Title: Drosophila melanogaster RpL17 – Large ribosomal subunit protein uL22

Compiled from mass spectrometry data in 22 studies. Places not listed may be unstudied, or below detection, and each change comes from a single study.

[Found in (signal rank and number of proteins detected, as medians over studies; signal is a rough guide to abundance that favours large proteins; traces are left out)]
- testis | no. 100 of 5700 (1 study)
- flight muscle | no. 170 of 2200 (1 study)
- S2R+ cells | no. 300 of 4200 (1 study)
- S2 cells | no. 190 of 1400 (1 study)
- S2 cells (Drosophila melanogaster with Cricket paralysis virus) | no. 220 of 1400 (1 study)
- head | no. 500 of 4600 (4 studies, 250 to 520)
- whole body | no. 570 of 4900 (2 studies, 450 to 700)
- male accessory gland | no. 330 of 1500 (1 study)
- female reproductive tract | no. 500 of 1700 (1 study)
- larva | no. 890 of 5100 (2 studies, 810 to 970)
- trachea | no. 380 of 700 (1 study)
- midgut | no. 600 of 1400 (3 studies, 580 to 720)
- prepupa | no. 1300 of 6900 (1 study)
- embryo | no. 790 of 1600 (1 study)
- preblastoderm embryo extract | no. 1100 of 2500 (1 study)

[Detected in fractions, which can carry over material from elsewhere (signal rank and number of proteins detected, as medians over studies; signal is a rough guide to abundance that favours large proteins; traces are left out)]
- Kc167 cells, nucleus | no. 89 of 3600 (1 study)
- L2-4 cells, final pellet | no. 87 of 3300 (1 study)
- embryo, nucleus | no. 94 of 3600 (1 study)
- L2-4 cells, membranes | no. 100 of 3900 (1 study)
- L2-4 cells, cytoplasm | no. 120 of 3300 (1 study)
- L2-4 cells, soluble nuclear extract | no. 150 of 3800 (1 study)
- S2 cells, lipid droplets | no. 170 of 4100 (1 study)
- L2-4 cells, chromatin | no. 160 of 3400 (1 study)
- embryo, nuclear matrix | no. 160 of 1300 (1 study)